**A0A6M5K8J2 – Betaine aldehyde dehydrogenase in Sus scrofa**

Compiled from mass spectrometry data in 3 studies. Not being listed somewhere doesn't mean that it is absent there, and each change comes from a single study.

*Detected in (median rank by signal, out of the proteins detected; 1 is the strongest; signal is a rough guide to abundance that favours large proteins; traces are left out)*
- pituitary gland | rank 150 of 6400 (1 study)
- oocytes | rank 240 of 1700 (1 study)
- sperm | rank 450 of 1300 (1 study)